Cndp2 (Cytosolic non-specific dipeptidase), Rattus norvegicus

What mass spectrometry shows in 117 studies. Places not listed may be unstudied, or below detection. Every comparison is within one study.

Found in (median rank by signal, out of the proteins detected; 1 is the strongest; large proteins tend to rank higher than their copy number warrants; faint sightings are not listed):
urine: rank 97 of 1900 (1 study)
kidney: rank 160 of 4000 (6 studies, 120 to 200)
NR8383 cells: rank 160 of 3700 (2 studies, 150 to 180)
cerebellar white matter: rank 290 of 4900 (1 study)
neurointermediate lobe of pituitary: rank 370 of 7400 (2 studies, 310 to 440)
kidney tubules: rank 340 of 5900 (1 study)
trigeminal ganglion: rank 340 of 4800 (1 study)
cerebellum molecular layer: rank 350 of 5100 (1 study)
frontal cortex: rank 370 of 5800 (2 studies, 210 to 530)
NR8383 macrophages: rank 180 of 1300 (1 study)
visual cortex: rank 220 of 1900 (1 study)
spinal dorsal horn: rank 220 of 1700 (1 study)
lung: rank 380 of 5100 (3 studies, 260 to 430)
PC12 cells: rank 340 of 3600 (3 studies, 180 to 660)
INS-1E cells: rank 480 of 6300 (2 studies, 260 to 690)
cardiac fibroblasts: rank 330 of 2800 (1 study)
heart primordium: rank 580 of 7200 (1 study)
glomerulus: rank 540 of 6200 (1 study)
bronchoalveolar lavage fluid: rank 150 of 470 (1 study)
ependymal cells: rank 240 of 1100 (1 study)
spinal cord: rank 590 of 5500 (4 studies, 370 to 920)
primitive heart tube: rank 670 of 7100 (1 study)
spleen: rank 420 of 2600 (1 study)
INS-1 cells: rank 600 of 5000 (1 study)
brain: rank 520 of 3200 (9 studies, middle half 460 to 620)
intestinal fluid: rank 200 of 480 (1 study)
hippocampus: rank 610 of 4200 (10 studies, middle half 500 to 650)
cultured neuronal cells: rank 760 of 6300 (1 study)
cochlea: rank 440 of 2000 (1 study)
medial amygdala: rank 660 of 4500 (1 study)
nucleus accumbens: rank 760 of 5900 (2 studies, 610 to 910)
lateral septum: rank 630 of 3800 (1 study)
neocortex: rank 580 of 3300 (1 study)
thymus: rank 650 of 3800 (1 study)
right atrium: rank 790 of 5700 (1 study)
left atrium: rank 790 of 5600 (1 study)
cardiomyocytes: rank 640 of 3500 (4 studies, 400 to 720)
cerebrospinal fluid: rank 340 of 990 (1 study)
liver: rank 630 of 3300 (13 studies, middle half 570 to 720)
INS-1 832/13 cells: rank 650 of 3200 (1 study)
left ventricle: rank 860 of 5400 (1 study)
skin: rank 330 of 780 (1 study)
astrocytes: rank 740 of 3700 (1 study)
cardiomyocyte-neuron co-culture: rank 600 of 2500 (1 study)
saliva: rank 230 of 360 (1 study)
cerebral cortex: rank 810 of 3900 (1 study)
right ventricle: rank 740 of 3200 (2 studies, 660 to 820)
oligodendrocyte precursor cells: rank 780 of 3400 (1 study)
heart left ventricle: rank 800 of 3300 (4 studies, 770 to 1300)
RCS cells: rank 820 of 3400 (1 study)
cortical neurons: rank 880 of 3300 (2 studies, 800 to 960)
retina: rank 410 of 690 (1 study)
plantaris muscle: rank 520 of 1100 (1 study)
heart ventricle: rank 750 of 2100 (1 study)
skeletal muscle: rank 820 of 2600 (2 studies, 770 to 870)
testis: rank 890 of 3000 (4 studies, 750 to 1000)
Sertoli cells: rank 1100 of 4400 (1 study)
heart: rank 980 of 3100 (12 studies, middle half 810 to 1000)
medial prefrontal cortex: rank 1200 of 4500 (1 study)
primary hepatocytes: rank 850 of 2200 (1 study)
submandibular gland: rank 1300 of 4700 (1 study)
colon: rank 830 of 1800 (1 study)
muscle: rank 770 of 1400 (1 study)
bone marrow mesenchymal stromal cells: rank 1900 of 7300 (1 study)
prostate: rank 1400 of 3900 (1 study)
spermatocytes: rank 1600 of 4300 (1 study)
ovary: rank 1300 of 2400 (1 study)
spermatids: rank 1800 of 4200 (1 study)
atrial cardiomyocytes: rank 2000 of 4400 (1 study)

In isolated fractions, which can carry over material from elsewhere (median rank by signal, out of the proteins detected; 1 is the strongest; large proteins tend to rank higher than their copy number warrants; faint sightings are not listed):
juxtamedullary renal cortex, depleted of abundant proteins: rank 85 of 1500 (1 study)
outer renal cortex, depleted of abundant proteins: rank 93 of 1500 (1 study)
prefrontal cortex, cytosol: rank 100 of 1200 (2 studies)
INS-1E cells, cytoplasm: rank 310 of 6800 (1 study)
urine, extracellular vesicles: rank 76 of 410 (1 study)
NR8383 cells, culture medium: rank 82 of 450 (1 study)
prefrontal cortex, synaptosol: rank 120 of 850 (1 study)
frontal cortex, synaptosomes: rank 340 of 6700 (1 study)
NR8383 macrophages, culture medium: rank 100 of 540 (1 study)
hippocampus, synaptoneurosomes: rank 360 of 3800 (1 study)
prefrontal cortex, non-synaptic mitochondria: rank 200 of 960 (1 study)
PC12 cells, culture medium: rank 300 of 1900 (1 study)
cultured neuronal cells, culture medium: rank 570 of 2900 (1 study)
striatum, membranes: rank 630 of 2400 (1 study)
cultured neurons, membranes: rank 680 of 2300 (1 study)
liver, microsomes: rank 1400 of 5400 (1 study)

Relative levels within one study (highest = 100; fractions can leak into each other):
kidney 100, lung 25, spleen 21, brain 19, down to testis 9
kidney 100, lung 23, skeletal muscle 11, testis 8
kidney 100, brain 28, liver 22, testis 17
tumor cell spheroids 100, angiotumoroids 54, microvascular fragment spheroids 29
fractions of INS-1E cells: cytoplasm 100, whole 29, membranes 1, nucleus 1

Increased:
angiotumoroids of primary rat breast tumor cells co-cultured with adipose-derived microvascular fragments in low-attachment culture vs spheroids of rat adipose-derived microvascular fragments grown in low-attachment culture | angiotumoroid (tumor cells plus microvascular fragments) vs microvascular fragment spheroid | 1.8x (n=4)
membrane-enriched fraction of rat L6 myoblast cell line differentiated into myotubes | 7-day myotubes vs undifferentiated myoblasts | 1.4x (n=3)
neonatal rat ventricular myocytes in culture | Tbx18 transduction vs GFP transduction | 1.3x (n=5)

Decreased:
angiotumoroids of primary rat breast tumor cells co-cultured with adipose-derived microvascular fragments in low-attachment culture vs spheroids of primary rat breast tumor cells grown in low-attachment culture | angiotumoroid (tumor cells plus microvascular fragments) vs tumor cell spheroid | 1.8x (n=4)
liver of male Sprague-Dawley rats | pork protein diet vs casein diet | 1.9x (n=10)

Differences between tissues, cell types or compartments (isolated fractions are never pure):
femoral bone tissue of rats | defect callus with scaffold vs contralateral bone, non-diabetic rats, 21 days | 1.7x higher (n=4)
Rattus norvegicus INS-1E cells | cytoplasm vs total lysate | 2.4x higher (n=3)
Rattus norvegicus INS-1E cells | membrane fraction vs total lysate | 44x lower (n=3)
Rattus norvegicus INS-1E cells | nucleus vs total lysate | 41x lower (n=3)
Rattus norvegicus | kidney vs lung | 4.4x higher (n=8, technical repeats)
Rattus norvegicus | kidney vs liver | 4.2x higher (n=3)
Rattus norvegicus | lung vs kidney | 4.7x lower (n=4)
Rattus norvegicus | skeletal muscle vs liver, both fresh frozen | 2.3x lower (n=4)
Rattus norvegicus | leg muscle vs kidney | 8.6x lower (n=4)
Rattus norvegicus | testis vs liver, both fresh frozen | 1.8x lower (n=4)
Rattus norvegicus | testis vs kidney | 11x lower (n=4)

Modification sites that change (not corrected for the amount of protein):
T295 phosphorylation (Q6Q0N1): kidney of Wistar rats | cyclosporine A (3 weeks) vs saline vehicle | 1.4x lower (n=4)